**Homo sapiens IGFLR1 (IGF-like family receptor 1)**

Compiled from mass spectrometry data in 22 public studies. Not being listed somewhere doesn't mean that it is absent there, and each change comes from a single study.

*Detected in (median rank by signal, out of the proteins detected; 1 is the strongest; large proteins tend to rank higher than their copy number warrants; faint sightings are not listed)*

- urine [no. 400 of 1500 (7 studies, 260 to 560)]
- LP-1 cells [no. 2100 of 8100 (1 study)]
- monocyte-derived macrophages [no. 2700 of 5700 (3 studies, 2000 to 2800)]
- MV4-11 cells [no. 3700 of 7400 (3 studies, 2400 to 4400)]
- OPM-2 cells [no. 4000 of 8100 (1 study)]
- KMS-34 cells [no. 3100 of 4700 (1 study)]
- T cells [no. 3400 of 5400 (1 study)]
- JJN-3 cells [no. 5700 of 8400 (1 study)]

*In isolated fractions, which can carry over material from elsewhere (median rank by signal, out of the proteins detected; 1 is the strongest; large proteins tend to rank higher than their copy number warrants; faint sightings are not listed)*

- plasma cells, cell surface [no. 820 of 3500 (1 study)]

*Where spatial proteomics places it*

- endoplasmic reticulum (UniProt gives cell membrane) [THP-1 cells]

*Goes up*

- human MM.1S multiple myeloma cells; E14 (1 µM, 18 h) vs DMSO: 1.8× (n=4)

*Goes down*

- IL-2 expanded human MAIT cells isolated from blood and cultured; stimulation (anti-CD3/CD28, IL-12, IL-18, 18 h) vs IL-2 only: 2× (n=4)
- urine of adult people; CKD stage 3 vs healthy controls: 3.3× (n=6)
- urine of adult people; CKD stage 5 vs healthy controls: 5.2× (n=6)

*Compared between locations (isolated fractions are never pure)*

- Homo sapiens CD4+ T cells; membrane/organelle fraction vs cytosol, resting cells: 2.4× higher (n=3)